# TG 16:0_18:2_16:4

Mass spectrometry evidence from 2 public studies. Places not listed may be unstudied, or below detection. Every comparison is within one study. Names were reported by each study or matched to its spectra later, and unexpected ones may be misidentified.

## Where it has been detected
* adrenal gland (Mus musculus): 1 study
* brown adipose tissue (Mus musculus): 1 study
* kidney (Mus musculus): 1 study
* liver (Mus musculus): 1 study
* skeletal muscle (Mus musculus): 1 study
* testis (Mus musculus): 1 study
* white adipose tissue (Mus musculus): 1 study
* adipose tissue (Mus musculus): 1 study